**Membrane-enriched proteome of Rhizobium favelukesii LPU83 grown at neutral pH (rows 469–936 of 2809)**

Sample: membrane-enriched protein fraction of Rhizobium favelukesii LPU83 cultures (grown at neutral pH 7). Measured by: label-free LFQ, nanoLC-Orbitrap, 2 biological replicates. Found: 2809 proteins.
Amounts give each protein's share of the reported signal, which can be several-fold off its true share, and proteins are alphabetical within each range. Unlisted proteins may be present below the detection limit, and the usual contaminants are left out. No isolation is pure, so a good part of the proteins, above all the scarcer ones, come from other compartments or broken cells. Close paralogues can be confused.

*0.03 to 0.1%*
actP – Copper-transporting P-type ATPase
btuE – Glutathione peroxidase
gap – Glyceraldehyde-3-phosphate dehydrogenase
hpt – Hypoxanthine phosphoribosyltransferase
kpsF – KpsF/GutQ family protein
LPU83_1670 – Ribonuclease J 1
pyrH – Uridylate kinase
trpA – Tryptophan synthase alpha chain
xthA1 – Exodeoxyribonuclease III

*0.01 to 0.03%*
aapJ – Putative amino-acid ABC transporter-binding protein yhdW
aapM – Inner membrane amino-acid ABC transporter permease protein yhdY
acnA – Aconitate hydratase
acrF3 – Multidrug resistance protein mdtC Multidrug transporter mdtC
actS – Two-component sensor histidine kinase protein
addA – ATP-dependent helicase
aglA1 – Alpha-glucosidase
aglE – Alpha-glucosides-binding periplasmic protein aglE
aglK1 – Alpha-glucoside transport ATP-binding protein AglK
amn – AMP nucleosidase
argF – Ornithine carbamoyltransferase
aroB – 3-dehydroquinate synthase
aspB3 – Aspartate transaminase protein
aspB5 – aspartate transaminase
atpE – F0F1 ATP synthase subunit C
bcp – Peroxiredoxin Q/BCP
bhbA – Methylmalonyl-CoA mutase
bioA3 – Beta-alanine-pyruvate transaminase
bmpA – Basic membrane protein A2 Immunodominant antigen P39
carB – Carbamoyl-phosphate synthase large chain
cckA – Two-component system, cell cycle sensor histidine kinase and response regulator CckA
cheA – Two-component system, chemotaxis family, sensor kinase CheA
cheW5 – Chemotaxis protein
cheY3 – Putative transcriptional regulator ycf27 OmpR-like protein
chvG – Two-component sensor histidine kinase protein
chvI – Putative transcriptional regulator protein
citA – Citrate synthase
clpP1 – ATP-dependent Clp protease proteolytic subunit
coaE – Dephospho-CoA kinase
cobB – Hydrogenobyrinate a,c-diamide synthase
cobH – Precorrin-8X methylmutase
cobQ – Cobyric acid synthase
cobW1 – Cobalamin biosynthesis protein CobW
comL – Outer membrane protein assembly factor BamD
cpaB – Pilus assembly protein
ctaD – Cytochrome c oxidase subunit I
cvpA – Colicin V production protein Protein dedE
cya3-2 – Uncharacterized protein
cyaG – Adenylate cyclase protein
cyaJ – Putative adenylate/guanylate cyclase
cydA – Cytochrome bd-I oxidase subunit I
cyoB – Ubiquinol oxidase subunit 1
cysK – Cysteine synthase
dacF5 – Serine-type D-Ala-D-Ala carboxypeptidase
dadA – D-amino acid dehydrogenase
dapB1 – 4-hydroxy-tetrahydrodipicolinate reductase
dapF – Diaminopimelate epimerase
dctB – Two-component system, C4-dicarboxylate transport sensor histidine kinase
dctD – C4-dicarboxylate transport transcriptional regulatory protein
ddhB – CDP-glucose 4,6-dehydratase
deaD – Cold-shock DEAD box protein A homolog
dhaK3 – Dihydroxyacetone kinase
dld – D-lactate dehydrogenase (Cytochrome)
dme – Malate dehydrogenase (Oxaloacetate-decarboxylating)(NADP+)
dnaA – Chromosomal replication initiator protein DnaA
dnaG – DNA primase
dnaN – DNA polymerase III subunit beta
dop – Serine protease DO-like protease
dppA1 – Periplasmic dipeptide transport protein Dipeptide-binding protein
dppB1 – Dipeptide transport system permease protein
dppC1 – Dipeptide transport system permease protein dppC
dppD3 – ABC transporter
dppF3 – ABC transporter
dxr – 1-deoxy-D-xylulose 5-phosphate reductoisomerase
ecfE – Zinc metalloprotease
efp – Elongation factor P
envZ1 – Two-component system, OmpR family, osmolarity sensor histidine kinase EnvZ
etfA – Electron transfer flavoprotein subunit alpha
etfB – Electron transfer flavoprotein subunit beta
exoF – Exopolysaccharide production protein exoF
exoW – Glycosyl transferase family protein
expG – Exopolysaccharide II synthesis transcriptional activator expG
fabD – Malonyl CoA-acyl carrier protein transacylase
fabG9 – 3-ketoacyl-(Acyl-carrier-protein) reductase
fabZ – 3-hydroxyacyl-[acyl-carrier-protein] dehydratase FabZ
feuQ – Signal transduction histidine-protein kinase arlS
fliM – Flagellar motor switch protein fliM
fmt – Methionyl-tRNA formyltransferase
folA5 – Dihydrofolate reductase
folC – Folylpolyglutamate synthase
frcB – HTH-type transcriptional repressor purR Purine nucleotide synthesis repressor
frk – Fructokinase
frr – Ribosome-recycling factor
ftsK1 – Cell division protein
ftsK3 – DNA translocase ftsK
ftsY – Signal recognition particle receptor FtsY
galM – Aldose 1-epimerase
gatB – Aspartyl/glutamyl-tRNA(Asn/Gln) amidotransferase subunit B
Gcdh – Glutaryl-CoA dehydrogenase, mitochondrial
gcp – tRNA N6-adenosine threonylcarbamoyltransferase
gcvP – Glycine dehydrogenase (decarboxylating)
gcvT1 – Aminomethyltransferase
gguB – Xylose transport system permease protein xylH
gguC – GguC protein
gidB – Ribosomal RNA small subunit methyltransferase G
glgB – 1,4-alpha-glucan branching enzyme GlgB
glgC – Glucose-1-phosphate adenylyltransferase
glmM – Phosphoglucosamine mutase
glmU – Bifunctional protein GlmU
glnB – Nitrogen regulatory protein P-II
glsA – Glutaminase
glyA – Serine hydroxymethyltransferase
glyQ – Glycine--tRNA ligase alpha subunit
gmk – Guanylate kinase
gpsA – Glycerol-3-phosphate dehydrogenase
groS – 10 kDa chaperonin
helO – Helicase protein
hipA – Uncharacterized protein
hisA – 1-(5-phosphoribosyl)-5-[(5-phosphoribosylamino)methylideneamino] imidazole-4-carboxamide isomerase
hisC1 – Histidinol-phosphate aminotransferase
hisF – Imidazole glycerol phosphate synthase subunit HisF
hisH – Imidazole glycerol phosphate synthase subunit HisH
hisS – Histidine--tRNA ligase
hmuS – Hemin transport protein hmuS
hmuT – Vitamin B12-binding protein
hmuU – Putative ABC transporter permease protein MJ0087
holA – DNA polymerase III subunit delta
holB – DNA polymerase III subunit delta
hrcA – Heat-inducible transcription repressor HrcA
hrm – Integration host factor subunit alpha Short
htpX – Protease HtpX homolog
imp – LPS-assembly protein LptD
infA – Translation initiation factor IF-1
infC – Translation initiation factor IF-3
ispG – 4-hydroxy-3-methylbut-2-en-1-yl diphosphate synthase (flavodoxin)
katG – Catalase-peroxidase
kdsA – 2-dehydro-3-deoxyphosphooctonate aldolase
leuS – Leucine--tRNA ligase
lolD – Lipoprotein-releasing system ATP-binding protein LolD
lonD – ATP-dependent protease LA 2 protein
lpcC – Mannosyltransferase
lpsC – Uncharacterized protein
lpsL – NAD-dependent epimerase/dehydratase
LPU83_0013 – Putative oxidoreductase protein
LPU83_0029 – tRNA threonylcarbamoyladenosine biosynthesis protein TsaE
LPU83_0030 – Hypotetical two-component sensor histidine kinase protein
LPU83_0071 – Transposase is4 family protein
LPU83_0090 – Putative methyltransferase
LPU83_0171 – Sugar ABC transporter, ATP binding protein
LPU83_0199 – Putative aminotransferase protein
LPU83_0235 – Putative sugar ABC transporter, permease protein
LPU83_0238 – Putative outer membrane lipoprotein
LPU83_0254 – Peptide ABC transporter, permease protein
LPU83_0299 – Putative succinyl-diaminopimelate desuccinylase protein
LPU83_0308 – Putative conserved protein
LPU83_0373 – Putative iron-regulated protein
LPU83_0492 – Putative conserved protein
LPU83_0493 – Putative conserved protein
LPU83_0496 – Sigma 54 modulation protein/ribosomal protein S30EA
LPU83_0510 – AMP nucleosidase
LPU83_0570 – D-threo-aldose 1-dehydrogenase
LPU83_0584 – IS66 insertion sequence transposase protein
LPU83_0637 – Uncharacterized protein
LPU83_0638 – ADP/GDP-polyphosphate phosphotransferase
LPU83_0674 – Co-chaperone DjlA N-terminal domain-containing protein
LPU83_0704 – ABC transporter related
LPU83_0716 – DNA repair protein recN Recombination protein N
LPU83_0859 – Sensory box histidine kinase
LPU83_0905 – Putative HTH-type transcriptional regulator ywbI
LPU83_0926 – Aldo-keto reductase family 1 member C1 homolog
LPU83_0937 – Glutathione S-transferase
LPU83_0948 – Uncharacterized protein
LPU83_0995 – DUF2207 domain-containing protein
LPU83_1034 – Cytoplasmic protein
LPU83_1069 – Putative peroxiredoxin protein
LPU83_1075 – Putative processing protease protein
LPU83_1077 – Putative conserved protein
LPU83_1088 – 2-haloacid dehalogenase
LPU83_1274 – DNA polymerase bacteriophage-type
LPU83_1275 – Chaperone protein dnaK Heat shock protein 70
LPU83_1284 – Zinc-binding alcohol dehydrogenase family protein
LPU83_1290 – Glycosyltransferase RgtA/B/C/D-like domain-containing protein
LPU83_1367 – Iron-sulfur clusters transporter atm1, mitochondrial
LPU83_1369 – Cytokinin riboside 5-monophosphate phosphoribohydrolase
LPU83_1397 – Aldo-keto reductase family 1 member C1 homolog
LPU83_1403 – UPF0701 protein
LPU83_1409 – Lipopolysaccharide export system permease protein lptG
LPU83_1410 – Uncharacterized protein
LPU83_1421 – Lipoprotein
LPU83_1454 – Transmembrane protein
LPU83_1464 – L,D-TPase catalytic domain-containing protein
LPU83_1475 – Outer membrane protein assembly factor BamE domain-containing protein
LPU83_1504 – Tyrosine recombinase xerD
LPU83_1632 – Putative conserved protein
LPU83_1649 – Putative conserved protein
LPU83_1832 – Putative acetyltransferase protein
LPU83_1871 – Putative conserved protein
LPU83_1902 – Putative conserved protein
LPU83_1906 – Putative conserved protein
LPU83_1951 – Putative conserved protein
LPU83_2027 – FkbM family methyltransferase
LPU83_2111 – Putative transcriptional regulator protein
LPU83_2134 – Lipid A biosynthesis lauroyl acyltransferase
LPU83_2146 – ABC transporter
LPU83_2200 – Sugar ABC transporter, ATP-binding protein
LPU83_2237 – Putative sensory box/GGDEF family protein
LPU83_2248 – DUF1003 domain-containing protein
LPU83_2260 – Laminin subunit alpha-2 Laminin M chain
LPU83_2270 – UPF0283 membrane protein LPU83_2270
LPU83_2271 – Amino acid regulated cytosolic protein
LPU83_2310 – Uncharacterized protein
LPU83_2330 – Uncharacterized protein
LPU83_2334 – Abhydrolase domain-containing protein 12
LPU83_2394 – Inosine-5-monophosphate dehydrogenase IMP dehydrogenase
LPU83_2403 – Putative NAD(P)H nitroreductase ydjA
LPU83_2406 – Putative acetyltransferase
LPU83_2411 – Phospholipase
LPU83_2429 – DUF883 domain-containing protein
LPU83_2443 – Simple sugar transport system ATP-binding protein
LPU83_2459 – Putative binding protein BMEII0691
LPU83_2501 – Putative transposase for insertion sequence element IS701
LPU83_2570 – Uncharacterized protein
LPU83_2586 – GNAT family N-acetyltransferase
LPU83_2642 – Aminotransferase class I/classII large domain-containing protein
LPU83_2676 – Phosphoserine phosphatase
LPU83_2758 – Ubiquinone/menaquinone biosynthesis methyltransferase ubiE
LPU83_2782 – Spermidine/putrescine import ATP-binding protein potA
LPU83_2838 – Secreted protein
LPU83_2869 – Zinc protease protein
LPU83_2905 – Branched-chain amino acid aminotransferase
LPU83_2916 – Laccase domain protein
LPU83_2923 – Secreted protein
LPU83_2940 – Endonuclease/exonuclease/phosphatase
LPU83_2966 – Transmembrane anti-sigma factor
LPU83_3055 – Circularly permuted ATP-grasp type 2 domain-containing protein
LPU83_3056 – DUF403 domain-containing protein
LPU83_3122 – Membrane protein of uknown function UCP014873
LPU83_3186 – Uncharacterized protein
LPU83_3188 – Golgi apparatus protein 1 homolog
LPU83_3246 – Multidrug resistance protein mdtA Multidrug transporter mdtA
LPU83_3274 – Zinc transport protein zntB
LPU83_3323 – Aldo-keto reductase family 1 member C1 homolog
LPU83_3453 – Flavin dependant oxidoreductase
LPU83_3587 – Transglutaminase-like domain-containing protein
LPU83_3588 – Uncharacterized protein
LPU83_3590 – VWFA domain-containing protein
LPU83_3618 – Signaling protein ykoW
LPU83_3629 – HTH-type transcriptional regulator mhqR
LPU83_3717 – Histidine kinase
LPU83_3722 – Multidrug efflux transporter
LPU83_3737 – Hydrophobe/amphiphile efflux-1 (HAE1) family protein
LPU83_3774 – Putative conserved protein
LPU83_3780 – Putative amidohydrolase protein
LPU83_3786 – Acetyltransferase
LPU83_3823 – Putative conserved protein
LPU83_3837 – Putative conserved protein
LPU83_3852 – Putative conserved protein
LPU83_3859 – Putative cobalamin synthesis protein
LPU83_3921 – Putative ATP-binding protein
LPU83_3929 – Putative conserved protein
LPU83_3935 – Putative conserved protein
LPU83_3957 – ATP-binding component of ABC transporter
LPU83_3961 – Putative conserved protein
LPU83_3967 – Putative ABC transporter, ATP-binding protein
LPU83_3968 – Putative ABC transporter, permease protein
LPU83_3969 – Putative conserved protein
LPU83_3999 – Putative two-component response regulator protein
LPU83_4031 – Putative transcriptional regulator protein, GntR family
LPU83_4048 – Seryl-tRNA synthetase
LPU83_4062 – Putative CarD family transcriptional regulator
LPU83_4064 – Putative metalloprotease protein
LPU83_4071 – ABC transporter ATP-binding protein
LPU83_4103 – Putative transporter, permease protein
LPU83_4120 – Putative conserved protein
LPU83_4188 – Putative conserved protein
LPU83_4189 – Putative RNA methyltransferase
LPU83_4198 – Hypotetical conserved protein
LPU83_pLPU83a_0049 – DUF2130 domain-containing protein
LPU83_pLPU83a_0063 – Uncharacterized protein
LPU83_pLPU83b_0177 – Transcriptional regulator
LPU83_pLPU83b_0323 – Replication protein B
LPU83_pLPU83b_0434 – HTH cro/C1-type domain-containing protein
LPU83_pLPU83b_0470 – Acetyltransferase
LPU83_pLPU83c_0094 – Diguanylate cyclase/phosphodiesterase
LPU83_pLPU83c_0131 – Uncharacterized protein
LPU83_pLPU83c_0179 – Aldehyde dehydrogenase
LPU83_pLPU83c_0334 – Antitoxin Xre/MbcA/ParS-like toxin-binding domain-containing protein
LPU83_pLPU83c_0385 – Inner membrane protein yiaV
LPU83_pLPU83c_0629 – Putative HTH-type transcriptional regulator Smed_0045
LPU83_pLPU83c_0775 – Isopenicillin-N N-acyltransferase
LPU83_pLPU83d_0001 – Putative replication protein A
LPU83_pLPU83d_0127 – Nucleotide sugar dehydrogenase
LPU83_pLPU83d_0133 – Putative glycosyl transferase
LPU83_pLPU83d_0134 – Glycosyltransferase
LPU83_pLPU83d_0192 – Inner membrane protein ybhL
LPU83_pLPU83d_0203 – Large extracellular alpha-helical protein
LPU83_pLPU83d_0803 – Putative membrane protein
LPU83_pLPU83d_1067 – HEPN domain-containing protein
LPU83_pLPU83d_1077 – Glycosyltransferase
LPU83_pLPU83d_1090 – Putative membrane protein
LPU83_pLPU83d_1091 – ABC transporter domain-containing protein
LPU83_pLPU83d_1387 – DNA-binding domain-containing protein, AraC-type
LPU83_pLPU83d_1388 – STAS domain-containing protein
LPU83_pLPU83d_1389 – ATP-binding protein
LPU83_pLPU83d_1443 – Lysophospholipase
LPU83_pLPU83d_1456 – Glycosyl transferase possibly involved in lipopolysaccharide synthesis
LPU83_pLPU83d_1459 – Lipid A core-O-antigen ligase-like enyme
LPU83_pLPU83d_1460 – Glycosyltransferase involved in LPS biosynthesis
LPU83_pLPU83d_1462 – YbaK/aminoacyl-tRNA synthetase-associated domain-containing protein
LPU83_pLPU83d_1463 – Tim44-like domain-containing protein
LPU83_pLPU83d_1507 – DnaJ-class molecular chaperone with C-terminal Zn finger domain-containing protein
LPU83_pLPU83d_1589 – CBS domain-containing protein
LPU83_pLPU83d_1597 – Diguanylate cyclase (GGDEF) domain-containing protein
LPU83_pLPU83d_1750 – Putative oxidoreductase, aryl-alcohol dehydrogenase like protein
LPU83_pLPU83d_1815 – Small-conductance mechanosensitive channel
LPU83_pLPU83d_1905 – Dihydroxyacid dehydratase/phosphogluconate dehydratase
LPU83_pLPU83d_1922 – Uncharacterized protein
lpxA – Acyl-[acyl-carrier-protein]--UDP-N-acetylglucosamine O-acyltransferase
lpxK – Tetraacyldisaccharide 4-kinase
lysS – Lysine--tRNA ligase
macB1 – ATP-binding/permease protein
maf1 – Maf-like protein maf1
map – Methionine aminopeptidase
mclA3 – Putative chemoreceptor y4fA Methyl-accepting chemotaxis protein
mcpT – Methyl-accepting chemotaxis sensory transducer
mcpV – Robable methyl-accepting chemotaxis protein
metA – Homoserine O-succinyltransferase
metG – Methionine--tRNA ligase
metN – Methionine import ATP-binding protein MetN
metZ – O-succinylhomoserine sulfhydrylase
mgtE3 – Magnesium transporter MgtE
mltB5 – Lytic murein transglycosylase
mnmE – tRNA modification GTPase MnmE
mnmG – tRNA uridine 5-carboxymethylaminomethyl modification enzyme MnmG
modC – Molybdenum import ATP-binding protein ModC
moeB – Molybdopterin biosynthesis protein
motA – Chemotaxis protein motA Motility protein A
mscL – Large-conductance mechanosensitive channel
murC – UDP-N-acetylmuramate--L-alanine ligase
murF – UDP-N-acetylmuramoyl-tripeptide--D-alanyl-D-alanine ligase
mutL – DNA mismatch repair protein MutL
nadC – Putative nicotinate-nucleotide pyrophosphorylase
nadE – NAD synthetase
ndh – NADH dehydrogenase
ndvA – Beta-(1-->2)glucan export ATP-binding/permease protein NdvA
nifS – Cysteine desulfurase
nocP – Nopaline permease ATP-binding protein P
nodW3 – Nodulation protein W
noeK – Phosphomannomutase
nuoF – NADH dehydrogenase I subunit F
nuoJ – NADH dehydrogenase subunit J
panB – 3-methyl-2-oxobutanoate hydroxymethyltransferase
panE – 2-dehydropantoate 2-reductase
parA5 – Chromosome partitioning protein A
pbpC – Putative penicillin binding protein
pckA – Phosphoenolpyruvate carboxykinase
pckR – LacI family transcription regulator
pcm5 – L-isoaspartate(D-aspartate) O-methyltransferase
pcm7 – Protein-L-isoaspartate O-methyltransferase
pepF – Oligoendopeptidase F
petR – Transcriptional regulatory protein walR
pheS – Phenylalanine--tRNA ligase alpha subunit
phoB – Response regulator mprA Mycobacterial persistence regulator A
phoU – Phosphate-specific transport system accessory protein PhoU
pleD1 – Response regulator pleD
pntA – NAD(P) transhydrogenase subunit alpha
pntB – NAD(P) transhydrogenase subunit beta
potG – Polyamine-transporting ATPase
ppa – Inorganic pyrophosphatase
ppdK – Pyruvate,orthophosphate dikinase
ppiB – Peptidyl-prolyl cis-trans isomerase
ppk – Polyphosphate kinase
ppx – Exopolyphosphatase
ppx1 – Exopolyphosphatase
prfA – Peptide chain release factor 1
priA – Primosomal protein N
proB – Glutamate 5-kinase
proC – Pyrroline-5-carboxylate reductase
proV – Glycine betaine/proline transport system ATP-binding protein
prsE – Type I secretion system membrane fusion protein PrsE
pssA – Phosphatidylserine synthase
pssK – Putative pyruvyl transferase epsO
pth – Peptidyl-tRNA hydrolase
purB – Adenylosuccinate lyase
purC3 – Phosphoribosylaminoimidazole-succinocarboxamide synthase
purD – Phosphoribosylamine--glycine ligase
purK – N5-carboxyaminoimidazole ribonucleotide synthase
purN – Phosphoribosylglycinamide formyltransferase
purS – Phosphoribosylformylglycinamidine synthase subunit PurS
pyrD – Dihydroorotate dehydrogenase (quinone)
queA – S-adenosylmethionine:tRNA ribosyltransferase-isomerase
radA – DNA repair protein radA
rcaC – Protein rcaC
rcdB – Uncharacterized protein
recN – DNA repair protein RecN
recQ – ATP-dependent DNA helicase RecQ
repA – Putative replication protein A
repA1 – Plasmid partitioning protein RepA
repB – RepB
repB1 – Putative replication protein B
repB3 – Putative replication protein B
rfbF – Putative glucose-1-phosphate cytidylyltransferase protein
ribD – Riboflavin biosynthesis protein RibD
rLmB – RNA methyltransferase, TrmH family
rluB3 – Pseudouridine synthase
rluC – Pseudouridine synthase
rnr – Ribonuclease R
ropA3 – Outer membrane protein IIIA OMPIIIA
rpoH1 – RNA polymerase sigma factor RpoH
rrpX – Peroxide stress-activated histidine kinase mak1
rsfS – Ribosomal silencing factor RsfS
rsmC – Methyltransferase small
ruvB – Holliday junction ATP-dependent DNA helicase RuvB
selA – Bifunctional protein glmU
senC – Protein SCO2, mitochondrial
smoC – Sorbitol/mannitol operon transcriptional regulator protein
smpB – SsrA-binding protein
sodB – Superoxide dismutase
soxB – Sarcosine oxidase, subunit beta
spoU – rRNA methylase
sppA – Proteinase IV protein
sqdC – UDP-glucose 4-epimerase
sufB – UPF0051 protein
sufD – UPF0051 protein
sun – Fmu (Sun) domain protein
tatB – Sec-independent protein translocase protein TatB
tcrY – Blue-light-activated histidine kinase
tkt – Transketolase
tlpA – Thiol:disulfide interchange protein
trmL – tRNA (cytidine(34)-2-O)-methyltransferase
trpC – Indole-3-glycerol phosphate synthase
truB – tRNA pseudouridine synthase B
ttuB – Putative tartrate transporter
tyrC – Cyclohexadienyl dehydrogenase
ubiE – Ubiquinone/menaquinone biosynthesis C-methyltransferase UbiE
ubiF – 2-octaprenyl-3-methyl-6-methoxy-1,4-benzoquinol hydroxylase protein
ureE – Urease accessory protein UreE
ureX – Glutathione S-transferase protein
uspA – Putative conserved protein
uvrD – DNA helicase
uxuB – D-mannonate oxidoreductase protein
vcaM – Lipid A export ATP-binding/permease protein msbA
xerD1 – Tyrosine recombinase xerD
xseA – Exodeoxyribonuclease 7 large subunit
xylR1 – Xylose repressor

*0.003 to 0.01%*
addB – Double-strand break repair protein AddB
aspS – Aspartyl-tRNA synthetase
cpsA – Exopolysaccharide biosynthesis polyprenyl glycosylphosphotransferase
exsH – Endo-1,3-1,4-beta-glycanase ExsH
fadD – Long-chain acyl-CoA synthetase
ftsE – Cell division ATP-binding protein
glpR – Glycerol-3-phosphate regulon repressor
LPU83_0438 – Enoyl-CoA hydratase
LPU83_0942 – Pyridoxal phosphate phosphatase PLP phosphatase
LPU83_1133 – DNA ligase (ATP)
LPU83_1660 – Putative conserved protein
LPU83_2241 – Putative phosphoglycolate phosphatase
LPU83_2699 – Multidrug resistance protein mdtA Multidrug transporter mdtA
LPU83_3215 – Laminin subunit gamma-1 Laminin B2 chain
LPU83_pLPU83d_0691 – Transcriptional regulator
LPU83_pLPU83d_0911 – HTH crp-type domain-containing protein
mgtE1 – Magnesium transporter MgtE
occP3 – Octopine permease ATP-binding protein P
pbp – Penicillin-binding protein 1A
plsY – Glycerol-3-phosphate acyltransferase
rmrA1 – Multidrug resistance protein K
ropB – Outer membrane protein A Outer membrane protein II
sdaA3 – L-serine dehydratase
thyA – Thymidylate synthase